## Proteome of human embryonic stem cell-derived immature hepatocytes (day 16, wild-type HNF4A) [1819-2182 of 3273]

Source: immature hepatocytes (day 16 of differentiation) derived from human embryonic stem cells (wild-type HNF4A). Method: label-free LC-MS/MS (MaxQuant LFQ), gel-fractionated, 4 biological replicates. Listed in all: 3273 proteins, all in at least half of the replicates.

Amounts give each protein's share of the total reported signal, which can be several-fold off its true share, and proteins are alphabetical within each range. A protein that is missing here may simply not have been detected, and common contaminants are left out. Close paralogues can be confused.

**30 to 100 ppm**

| gene name | accession | protein |
| --- | --- | --- |
| ACTR1A | P61163 | Alpha-centractin |
| ADSL | P30566 | Adenylosuccinate lyase |
| ALAD | P13716 | Delta-aminolevulinic acid dehydratase |
| ARFIP2 | P53365 | Arfaptin-2 |
| ARSB | P15848 | Arylsulfatase B |
| CA4 | P22748 | Carbonic anhydrase 4 |
| CASP3 | P42574 | Caspase-3 |
| CCDC51 | Q96ER9 | Mitochondrial potassium channel |
| CDK1 | P06493 | Cyclin-dependent kinase 1 |
| CHMP4B | Q9H444 | Charged multivesicular body protein 4b |
| CIRBP | Q14011 | Cold-inducible RNA-binding protein |
| COASY | Q13057 | Bifunctional coenzyme A synthase |
| COL4A2 | P08572 | Collagen alpha-2(IV) chain |
| COMMD3 | Q9UBI1 | COMM domain-containing protein 3 |
| COPS6 | Q7L5N1 | COP9 signalosome complex subunit 6 |
| CUBN | O60494 | Cubilin |
| DCPS | Q96C86 | m7GpppX diphosphatase |
| DECR2 | Q9NUI1 | Peroxisomal 2,4-dienoyl-CoA reductase [(3E)-enoyl-CoA-producing] |
| DNAJB1 | P25685 | DnaJ homolog subfamily B member 1 |
| EIF5 | P55010 | Eukaryotic translation initiation factor 5 |
| ETFDH | Q16134 | Electron transfer flavoprotein-ubiquinone oxidoreductase, mitochondrial |
| FAF2 | Q96CS3 | FAS-associated factor 2 |
| FNBP1L | Q5T0N5 | Formin-binding protein 1-like |
| GALC | P54803 | Galactocerebrosidase |
| GORASP2 | Q9H8Y8 | Golgi reassembly-stacking protein 2 |
| GSKIP | Q9P0R6 | GSK3B-interacting protein |
| GYS1 | P13807 | Glycogen [starch] synthase, muscle |
| HEPH | Q9BQS7 | Hephaestin |
| LACTB | P83111 | Serine beta-lactamase-like protein LACTB, mitochondrial |
| MAPK3 | P27361 | Mitogen-activated protein kinase 3 |
| MON2 | Q7Z3U7 | Protein MON2 homolog |
| MRPL27 | Q9P0M9 | Large ribosomal subunit protein bL27m |
| MRPL58 | Q14197 | Large ribosomal subunit protein mL62 |
| MTCH1 | Q9NZJ7 | Mitochondrial carrier homolog 1 |
| NCKAP1 | Q9Y2A7 | Nck-associated protein 1 |
| NDUFA12 | Q9UI09 | NADH dehydrogenase [ubiquinone] 1 alpha subcomplex subunit 12 |
| NUDT19 | A8MXV4 | Acyl-coenzyme A diphosphatase NUDT19 |
| NUP188 | Q5SRE5 | Nucleoporin NUP188 |
| PIR | O00625 | Pirin |
| PLBD1 | Q6P4A8 | Phospholipase B-like 1 |
| POLR2A | P24928 | DNA-directed RNA polymerase II subunit RPB1 |
| POLR2D | O15514 | DNA-directed RNA polymerase II subunit RPB4 |
| PPP1R8 | Q12972 | Nuclear inhibitor of protein phosphatase 1 |
| PPP5C | P53041 | Serine/threonine-protein phosphatase 5 |
| PPP6C | O00743 | Serine/threonine-protein phosphatase 6 catalytic subunit |
| PRAF2 | O60831 | PRA1 family protein 2 |
| PTTG1IP | P53801 | Pituitary tumor-transforming gene 1 protein-interacting protein |
| RAB17 | Q9H0T7 | Ras-related protein Rab-17 |
| RBBP4 | Q09028 | Histone-binding protein RBBP4 |
| RBM3 | P98179 | RNA-binding protein 3 |
| RDH13 | Q8NBN7 | Retinol dehydrogenase 13 |
| RPL13 | P26373 | Large ribosomal subunit protein eL13 |
| SBDS | Q9Y3A5 | Ribosome maturation protein SBDS |
| SCAMP1 | O15126 | Secretory carrier-associated membrane protein 1 |
| SIGMAR1 | Q99720 | Sigma non-opioid intracellular receptor 1 |
| SLC12A2 | P55011 | Solute carrier family 12 member 2 |
| SLC27A2 | O14975 | Long-chain fatty acid transport protein 2 |
| SLC39A14 | Q15043 | Metal cation symporter ZIP14 |
| SPINT1 | O43278 | Kunitz-type protease inhibitor 1 |
| SPTLC2 | O15270 | Serine palmitoyltransferase 2 |
| TARDBP | Q13148 | TAR DNA-binding protein 43 |
| TIMM13 | Q9Y5L4 | Mitochondrial import inner membrane translocase subunit Tim13 |
| TIMM22 | Q9Y584 | Mitochondrial import inner membrane translocase subunit Tim22 |
| TMEM165 | Q9HC07 | Putative divalent cation/proton antiporter TMEM165 |
| TMEM214 | Q6NUQ4 | Transmembrane protein 214 |
| UCHL5 | Q9Y5K5 | Ubiquitin carboxyl-terminal hydrolase isozyme L5 |
| VKORC1L1 | Q8N0U8 | Vitamin K epoxide reductase complex subunit 1-like protein 1 |
| WNK1 | Q9H4A3 | Serine/threonine-protein kinase WNK1 |
| YIPF5 | Q969M3 | Protein YIPF5 |

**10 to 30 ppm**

| gene | protein id | name |
| --- | --- | --- |
| ABCC3 | O15438 | ATP-binding cassette sub-family C member 3 |
| ABHD5 | Q8WTS1 | 1-acylglycerol-3-phosphate O-acyltransferase ABHD5 |
| ACSF2 | Q96CM8 | Medium-chain acyl-CoA ligase ACSF2, mitochondrial |
| ADAM9 | Q13443 | Disintegrin and metalloproteinase domain-containing protein 9 |
| ADK | P55263 | Adenosine kinase |
| ADO | Q96SZ5 | 2-aminoethanethiol dioxygenase |
| ADPGK | Q9BRR6 | ADP-dependent glucokinase |
| AHCYL1 | O43865 | S-adenosylhomocysteine hydrolase-like protein 1 |
| AKR1C2 | P52895 | Aldo-keto reductase family 1 member C2 |
| ALG5 | Q9Y673 | Dolichyl-phosphate beta-glucosyltransferase |
| ALYREF | Q86V81 | THO complex subunit 4 |
| ANP32E | Q9BTT0 | Acidic leucine-rich nuclear phosphoprotein 32 family member E |
| AP1S1 | P61966 | AP-1 complex subunit sigma-1A |
| AP3M1 | Q9Y2T2 | AP-3 complex subunit mu-1 |
| APLP2 | Q06481 | Amyloid beta precursor like protein 2 |
| APPL2 | Q8NEU8 | DCC-interacting protein 13-beta |
| ARL2 | P36404 | ADP-ribosylation factor-like protein 2 |
| ARPC1A | Q92747 | Actin-related protein 2/3 complex subunit 1A |
| ARSA | P15289 | Arylsulfatase A |
| ARSL | P51690 | Arylsulfatase L |
| ASL | P04424 | Argininosuccinate lyase |
| ASS1 | P00966 | Argininosuccinate synthase |
| ATG9A | Q7Z3C6 | Autophagy-related protein 9A |
| ATP5MJ | P56378 | ATP synthase F(0) complex subunit j, mitochondrial |
| ATP6V1H | Q9UI12 | V-type proton ATPase subunit H |
| ATR | Q13535 | Serine/threonine-protein kinase ATR |
| B2M | P61769 | Beta-2-microglobulin |
| B4GALT1 | P15291 | Beta-1,4-galactosyltransferase 1 |
| BCKDHA | P12694 | 2-oxoisovalerate dehydrogenase subunit alpha, mitochondrial |
| BPNT1 | O95861 | 3'(2'),5'-bisphosphate nucleotidase 1 |
| CASP6 | P55212 | Caspase-6 |
| CCS | O14618 | Copper chaperone for superoxide dismutase |
| CDKN2AIPNL | Q96HQ2 | CDKN2AIP N-terminal-like protein |
| CELF1 | Q92879 | CUGBP Elav-like family member 1 |
| CERS4 | Q9HA82 | Ceramide synthase 4 |
| CHID1 | Q9BWS9 | Chitinase domain-containing protein 1 |
| CLN5 | O75503 | Bis(monoacylglycero)phosphate synthase CLN5 |
| CLPTM1L | Q96KA5 | Lipid scramblase CLPTM1L |
| CMBL | Q96DG6 | Carboxymethylenebutenolidase homolog |
| CNBP | P62633 | CCHC-type zinc finger nucleic acid binding protein |
| CNOT9 | Q92600 | CCR4-NOT transcription complex subunit 9 |
| COL12A1 | Q99715 | Collagen alpha-1(XII) chain |
| COMMD10 | Q9Y6G5 | COMM domain-containing protein 10 |
| COMMD4 | Q9H0A8 | COMM domain-containing protein 4 |
| COMMD5 | Q9GZQ3 | COMM domain-containing protein 5 |
| COPG2 | Q9UBF2 | Coatomer subunit gamma-2 |
| COPS2 | P61201 | COP9 signalosome complex subunit 2 |
| COPS5 | Q92905 | COP9 signalosome complex subunit 5 |
| COQ7 | Q99807 | NADPH-dependent 3-demethoxyubiquinone 3-hydroxylase, mitochondrial |
| CRYM | Q14894 | Ketimine reductase mu-crystallin |
| CTBS | Q01459 | Di-N-acetylchitobiase |
| CTPS1 | P17812 | CTP synthase 1 |
| CUL1 | Q13616 | Cullin-1 |
| CUL3 | Q13618 | Cullin-3 |
| CYP27A1 | Q02318 | Sterol 26-hydroxylase, mitochondrial |
| DAB2 | P98082 | Disabled homolog 2 |
| DAGLB | Q8NCG7 | Diacylglycerol lipase-beta |
| DDX19A/DDX19B | Q9NUU7 | ATP-dependent RNA helicase DDX19A |
| DERA | Q9Y315 | Deoxyribose-phosphate aldolase |
| DERL1 | Q9BUN8 | Derlin-1 |
| DHTKD1 | Q96HY7 | 2-oxoadipate dehydrogenase complex component E1 |
| DLGAP4 | Q9Y2H0 | Disks large-associated protein 4 |
| DNAJC13 | O75165 | DnaJ homolog subfamily C member 13 |
| DNAJC3 | Q13217 | DnaJ homolog subfamily C member 3 |
| DNAJC5 | Q9H3Z4 | DnaJ homolog subfamily C member 5 |
| DOLPP1 | Q86YN1 | Dolichyldiphosphatase 1 |
| DPP9 | Q86TI2 | Dipeptidyl peptidase 9 |
| DRG1 | Q9Y295 | Developmentally-regulated GTP-binding protein 1 |
| DSG2 | Q14126 | Desmoglein-2 |
| DUSP9 | Q99956 | Dual specificity protein phosphatase 9 |
| ECHDC1 | Q9NTX5 | Ethylmalonyl-CoA decarboxylase |
| ECHDC2 | Q86YB7 | Enoyl-CoA hydratase domain-containing protein 2, mitochondrial |
| EFTUD2 | Q15029 | 116 kDa U5 small nuclear ribonucleoprotein component |
| EIF1AX/EIF1AY | P47813 | Eukaryotic translation initiation factor 1A, X-chromosomal |
| EIF3D | O15371 | Eukaryotic translation initiation factor 3 subunit D |
| EIF4G3 | O43432 | Eukaryotic translation initiation factor 4 gamma 3 |
| ENDOG | Q14249 | Endonuclease G, mitochondrial |
| ENOPH1 | Q9UHY7 | Enolase-phosphatase E1 |
| EPHX2 | P34913 | Bifunctional epoxide hydrolase 2 |
| EPN1 | Q9Y6I3 | Epsin-1 |
| EPS15L1 | Q9UBC2 | Epidermal growth factor receptor substrate 15-like 1 |
| EXOSC1 | Q9Y3B2 | Exosome complex component CSL4 |
| EXOSC2 | Q13868 | Exosome complex component RRP4 |
| EXOSC5 | Q9NQT4 | Exosome complex component RRP46 |
| FAM151A | Q8WW52 | Protein FAM151A |
| FAM177A1 | Q8N128 | Protein FAM177A1 |
| FAM210A | Q96ND0 | Protein FAM210A |
| FAM50A | Q14320 | Protein FAM50A |
| FMO5 | P49326 | Flavin-containing monooxygenase 5 |
| FMOD | Q06828 | Fibromodulin |
| FTCD | O95954 | Formimidoyltransferase-cyclodeaminase |
| FUS | P35637 | RNA-binding protein FUS |
| GADD45GIP1 | Q8TAE8 | Large ribosomal subunit protein mL64 |
| GALK1 | P51570 | Galactokinase |
| GALNS | P34059 | N-acetylgalactosamine-6-sulfatase |
| GALNT2 | Q10471 | Polypeptide N-acetylgalactosaminyltransferase 2 |
| GBE1 | Q04446 | 1,4-alpha-glucan-branching enzyme |
| GCDH | Q92947 | Glutaryl-CoA dehydrogenase, mitochondrial |
| GCHFR | P30047 | GTP cyclohydrolase 1 feedback regulatory protein |
| GFUS | Q13630 | GDP-L-fucose synthase |
| GOLGA7 | Q7Z5G4 | Golgin subfamily A member 7 |
| GPRC5A | Q8NFJ5 | Retinoic acid-induced protein 3 |
| GPS1 | Q13098 | COP9 signalosome complex subunit 1 |
| GRSF1 | Q12849 | G-rich sequence factor 1 |
| GSPT1 | P15170 | Eukaryotic peptide chain release factor GTP-binding subunit ERF3A |
| HACL1 | Q9UJ83 | 2-hydroxyacyl-CoA lyase 1 |
| HAGH | Q16775 | Hydroxyacylglutathione hydrolase, mitochondrial |
| HDAC2 | Q92769 | Histone deacetylase 2 |
| HEATR5A | Q86XA9 | HEAT repeat-containing protein 5A |
| HNRNPH3 | P31942 | Heterogeneous nuclear ribonucleoprotein H3 |
| HSPA12A | O43301 | Heat shock 70 kDa protein 12A |
| IGF2BP2 | Q9Y6M1 | Insulin-like growth factor 2 mRNA-binding protein 2 |
| IGSF3 | O75054 | Immunoglobulin superfamily member 3 |
| IMPA1 | P29218 | Inositol monophosphatase 1 |
| INPPL1 | O15357 | Phosphatidylinositol 3,4,5-trisphosphate 5-phosphatase 2 |
| INSR | P06213 | Insulin receptor |
| ISCA2 | Q86U28 | Iron-sulfur cluster assembly 2 homolog, mitochondrial |
| ISYNA1 | Q9NPH2 | Inositol-3-phosphate synthase 1 |
| ITPA | Q9BY32 | Inosine triphosphate pyrophosphatase |
| ITSN1 | Q15811 | Intersectin-1 |
| JPT1 | Q9UK76 | Jupiter microtubule associated homolog 1 |
| KHDRBS1 | Q07666 | KH domain-containing, RNA-binding, signal transduction-associated protein 1 |
| KMT2D | O14686 | Histone-lysine N-methyltransferase 2D |
| KPNA1 | P52294 | Importin subunit alpha-5 |
| LARP1 | Q6PKG0 | La-related protein 1 |
| LDAH | Q9H6V9 | Lipid droplet-associated hydrolase |
| LGALSL | Q3ZCW2 | Galectin-related protein |
| LHPP | Q9H008 | Phospholysine phosphohistidine inorganic pyrophosphate phosphatase |
| LIMA1 | Q9UHB6 | LIM domain and actin-binding protein 1 |
| LRRC47 | Q8N1G4 | Leucine-rich repeat-containing protein 47 |
| LSR | Q86X29 | Lipolysis-stimulated lipoprotein receptor |
| MAIP1 | Q8WWC4 | m-AAA protease-interacting protein 1, mitochondrial |
| MAP1S | Q66K74 | Microtubule-associated protein 1S |
| MAP2K4 | P45985 | Dual specificity mitogen-activated protein kinase kinase 4 |
| MAP2K6 | P52564 | Dual specificity mitogen-activated protein kinase kinase 6 |
| MAPKAPK2 | P49137 | MAP kinase-activated protein kinase 2 |
| METAP2 | P50579 | Methionine aminopeptidase 2 |
| MFSD10 | Q14728 | Major facilitator superfamily domain-containing protein 10 |
| MIA2 | Q96PC5 | Melanoma inhibitory activity protein 2 |
| MIEN1 | Q9BRT3 | Migration and invasion enhancer 1 |
| MMAB | Q96EY8 | Corrinoid adenosyltransferase MMAB |
| MPC1 | Q9Y5U8 | Mitochondrial pyruvate carrier 1 |
| MRPL14 | Q6P1L8 | Large ribosomal subunit protein uL14m |
| MRPL38 | Q96DV4 | Large ribosomal subunit protein mL38 |
| MRPL45 | Q9BRJ2 | Large ribosomal subunit protein mL45 |
| MRPL46 | Q9H2W6 | Large ribosomal subunit protein mL46 |
| MRPL55 | Q7Z7F7 | Large ribosomal subunit protein mL55 |
| MRPS10 | P82664 | Small ribosomal subunit protein uS10m |
| MRPS16 | Q9Y3D3 | Small ribosomal subunit protein bS16m |
| MRPS25 | P82663 | Small ribosomal subunit protein mS25 |
| MRPS31 | Q92665 | Small ribosomal subunit protein mS31 |
| MRPS33 | Q9Y291 | Small ribosomal subunit protein mS33 |
| MRRF | Q96E11 | Ribosome-recycling factor, mitochondrial |
| MSMO1 | Q15800 | Methylsterol monooxygenase 1 |
| MTHFD1L | Q6UB35 | Monofunctional C1-tetrahydrofolate synthase, mitochondrial |
| MYG1 | Q9HB07 | MYG1 exonuclease |
| NAA10 | P41227 | N-alpha-acetyltransferase 10 |
| NAA15 | Q9BXJ9 | N-alpha-acetyltransferase 15, NatA auxiliary subunit |
| NAA50 | Q9GZZ1 | N-alpha-acetyltransferase 50 |
| NBAS | A2RRP1 | NBAS subunit of NRZ tethering complex |
| NBEAL2 | Q6ZNJ1 | Neurobeachin-like protein 2 |
| NCBP2 | P52298 | Nuclear cap-binding protein subunit 2 |
| NDUFA2 | O43678 | NADH dehydrogenase [ubiquinone] 1 alpha subcomplex subunit 2 |
| NDUFA9 | Q16795 | NADH dehydrogenase [ubiquinone] 1 alpha subcomplex subunit 9, mitochondrial |
| NDUFAF7 | Q7L592 | Protein arginine methyltransferase NDUFAF7, mitochondrial |
| NDUFB11 | Q9NX14 | NADH dehydrogenase [ubiquinone] 1 beta subcomplex subunit 11, mitochondrial |
| NDUFB5 | O43674 | NADH dehydrogenase [ubiquinone] 1 beta subcomplex subunit 5, mitochondrial |
| NDUFB6 | O95139 | NADH dehydrogenase [ubiquinone] 1 beta subcomplex subunit 6 |
| NDUFS7 | O75251 | NADH dehydrogenase [ubiquinone] iron-sulfur protein 7, mitochondrial |
| NIT1 | Q86X76 | Deaminated glutathione amidase |
| NPTN | Q9Y639 | Neuroplastin |
| NRM | Q8IXM6 | Nurim |
| NSUN2 | Q08J23 | RNA cytosine C(5)-methyltransferase NSUN2 |
| NUDCD1 | Q96RS6 | NudC domain-containing protein 1 |
| NUDCD2 | Q8WVJ2 | NudC domain-containing protein 2 |
| NUP43 | Q8NFH3 | Nucleoporin Nup43 |
| NUP50 | Q9UKX7 | Nuclear pore complex protein Nup50 |
| NUP54 | Q7Z3B4 | Nucleoporin p54 |
| NUP62 | P37198 | Nuclear pore glycoprotein p62 |
| ORMDL2 | Q53FV1 | ORM1-like protein 2 |
| PAK1 | Q13153 | Serine/threonine-protein kinase PAK 1 |
| PALLD | Q8WX93 | Palladin |
| PALS2 | Q9NZW5 | Protein PALS2 |
| PARP1 | P09874 | Poly [ADP-ribose] polymerase 1 |
| PBDC1 | Q9BVG4 | Protein PBDC1 |
| PCCB | P05166 | Propionyl-CoA carboxylase beta chain, mitochondrial |
| PCYT1A | P49585 | Choline-phosphate cytidylyltransferase A |
| PDAP1 | Q13442 | 28 kDa heat- and acid-stable phosphoprotein |
| PEF1 | Q9UBV8 | Peflin |
| PFDN4 | Q9NQP4 | Prefoldin subunit 4 |
| PI4KA | P42356 | Phosphatidylinositol 4-kinase alpha |
| PITPNA | Q00169 | Phosphatidylinositol transfer protein alpha isoform |
| PLAA | Q9Y263 | Phospholipase A-2-activating protein |
| PLEKHA5 | Q9HAU0 | Pleckstrin homology domain-containing family A member 5 |
| PLXNB1 | O43157 | Plexin-B1 |
| PMVK | Q15126 | Phosphomevalonate kinase |
| POLR1C | O15160 | DNA-directed RNA polymerases I and III subunit RPAC1 |
| POLR2G | P62487 | DNA-directed RNA polymerase II subunit RPB7 |
| PPID | Q08752 | Peptidyl-prolyl cis-trans isomerase D |
| PPIE | Q9UNP9 | Peptidyl-prolyl cis-trans isomerase E |
| PPIL3 | Q9H2H8 | Peptidyl-prolyl cis-trans isomerase-like 3 |
| PPM1A | P35813 | Protein phosphatase 1A |
| PPP1CB | P62140 | Serine/threonine-protein phosphatase PP1-beta catalytic subunit |
| PPP3CA | Q08209 | Protein phosphatase 3 catalytic subunit alpha |
| PRPF4 | O43172 | U4/U6 small nuclear ribonucleoprotein Prp4 |
| PSMD9 | O00233 | 26S proteasome non-ATPase regulatory subunit 9 |
| PSMG3 | Q9BT73 | Proteasome assembly chaperone 3 |
| PTGES2 | Q9H7Z7 | Prostaglandin E synthase 2 |
| PTPN1 | P18031 | Tyrosine-protein phosphatase non-receptor type 1 |
| PTPN11 | Q06124 | Tyrosine-protein phosphatase non-receptor type 11 |
| RAB11FIP5 | Q9BXF6 | Rab11 family-interacting protein 5 |
| RAB29 | O14966 | Ras-related protein Rab-7L1 |
| RAB2B | Q8WUD1 | Ras-related protein Rab-2B |
| RAB31 | Q13636 | Ras-related protein Rab-31 |
| RAB3B | P20337 | Ras-related protein Rab-3B |
| RAE1 | P78406 | mRNA export factor RAE1 |
| RALGAPB | Q86X10 | Ral GTPase-activating protein subunit beta |
| RANBP3 | Q9H6Z4 | Ran-binding protein 3 |
| RAP1A | P62834 | Ras-related protein Rap-1A |
| RAP1GDS1 | P52306 | Rap1 GTPase-GDP dissociation stimulator 1 |
| RBMX/RBMXL1 | P38159 | RNA-binding motif protein, X chromosome |
| RDH14 | Q9HBH5 | Retinol dehydrogenase 14 |
| RHOC | P08134 | Rho-related GTP-binding protein RhoC |
| RP2 | O75695 | Protein XRP2 |
| RPL19 | P84098 | Large ribosomal subunit protein eL19 |
| RPL24 | P83731 | Large ribosomal subunit protein eL24 |
| RPL27A | P46776 | Large ribosomal subunit protein uL15 |
| RPL29 | P47914 | Large ribosomal subunit protein eL29 |
| RPRD2 | Q5VT52 | Regulation of nuclear pre-mRNA domain-containing protein 2 |
| RPS23 | P62266 | Small ribosomal subunit protein uS12 |
| RPS24 | P62847 | Small ribosomal subunit protein eS24 |
| RPS6 | P62753 | Small ribosomal subunit protein eS6 |
| RRAGC/RRAGD | Q9HB90 | Ras-related GTP-binding protein C |
| SAR1B | Q9Y6B6 | Small COPII coat GTPase SAR1B |
| SARG | Q9BW04 | Specifically androgen-regulated gene protein |
| SCAF8 | Q9UPN6 | SR-related and CTD-associated factor 8 |
| SDF2 | Q99470 | Stromal cell-derived factor 2 |
| SEC24D | O94855 | Protein transport protein Sec24D |
| SELENOI | Q9C0D9 | Ethanolaminephosphotransferase 1 |
| SERINC1 | Q9NRX5 | Serine incorporator 1 |
| SETD7 | Q8WTS6 | Histone-lysine N-methyltransferase SETD7 |
| SFXN5 | Q8TD22 | Sideroflexin-5 |
| SHPK | Q9UHJ6 | Sedoheptulokinase |
| SLC1A1 | P43005 | Excitatory amino acid transporter 3 |
| SLC20A2 | Q08357 | Sodium-dependent phosphate transporter 2 |
| SLC25A18 | Q9H1K4 | Mitochondrial glutamate carrier 2 |
| SLC26A2 | P50443 | Sulfate transporter |
| SLC2A8 | Q9NY64 | Solute carrier family 2, facilitated glucose transporter member 8 |
| SLC35B2 | Q8TB61 | Adenosine 3'-phospho 5'-phosphosulfate transporter 1 |
| SLC35F2 | Q8IXU6 | Solute carrier family 35 member F2 |
| SLC38A10 | Q9HBR0 | Solute carrier family 38 member 10 |
| SLC44A1 | Q8WWI5 | Choline transporter-like protein 1 |
| SLC6A6 | P31641 | Sodium- and chloride-dependent taurine transporter |
| SLC9A6 | Q92581 | Sodium/hydrogen exchanger 6 |
| SMARCC2 | Q8TAQ2 | SWI/SNF complex subunit SMARCC2 |
| SMPDL3A | Q92484 | Cyclic GMP-AMP phosphodiesterase SMPDL3A |
| SPTLC1 | O15269 | Serine palmitoyltransferase 1 |
| SQSTM1 | Q13501 | Sequestosome-1 |
| SRSF2 | Q01130 | Serine/arginine-rich splicing factor 2 |
| STUB1 | Q9UNE7 | E3 ubiquitin-protein ligase CHIP |
| STX4 | Q12846 | Syntaxin-4 |
| SULT1A1/SULT1A2 | P50225 | Sulfotransferase 1A1 |
| SUMO1 | P63165 | Small ubiquitin-related modifier 1 |
| SUOX | P51687 | Sulfite oxidase, mitochondrial |
| SUPT4H1 | P63272 | Transcription elongation factor SPT4 |
| TACO1 | Q9BSH4 | Translational activator of cytochrome c oxidase 1 |
| TBCB | Q99426 | Tubulin-folding cofactor B |
| TBRG4 | Q969Z0 | FAST kinase domain-containing protein 4 |
| TES | Q9UGI8 | Testin |
| TGOLN2 | O43493 | Trans-Golgi network integral membrane protein 2 |
| THEM6 | Q8WUY1 | Protein THEM6 |
| THOP1 | P52888 | Thimet oligopeptidase |
| TIPRL | O75663 | TIP41-like protein |
| TKFC | Q3LXA3 | Triokinase/FMN cyclase |
| TMEM104 | Q8NE00 | Transmembrane protein 104 |
| TMEM11 | P17152 | Transmembrane protein 11, mitochondrial |
| TNC | P24821 | Tenascin |
| TOR1A | O14656 | Torsin-1A |
| TRMT10C | Q7L0Y3 | tRNA methyltransferase 10 homolog C |
| TSG101 | Q99816 | Tumor susceptibility gene 101 protein |
| TSNAX | Q99598 | Translin-associated protein X |
| TTC9C | Q8N5M4 | Tetratricopeptide repeat protein 9C |
| TTLL12 | Q14166 | Tubulin--tyrosine ligase-like protein 12 |
| TUBB6 | Q9BUF5 | Tubulin beta-6 chain |
| UBR5 | O95071 | E3 ubiquitin-protein ligase UBR5 |
| UMPS | P11172 | Uridine 5'-monophosphate synthase |
| UNC93A | Q86WB7 | Protein unc-93 homolog A |
| UQCC1 | Q9NVA1 | Ubiquinol-cytochrome c reductase complex assembly factor 1 |
| USP10 | Q14694 | Ubiquitin carboxyl-terminal hydrolase 10 |
| USP24 | Q9UPU5 | Ubiquitin carboxyl-terminal hydrolase 24 |
| WFS1 | O76024 | Wolframin |
| XRN2 | Q9H0D6 | 5'-3' exoribonuclease 2 |
| YBX3 | P16989 | Y-box-binding protein 3 |
| YIF1B | Q5BJH7 | Protein YIF1B |
| YIPF6 | Q96EC8 | Protein YIPF6 |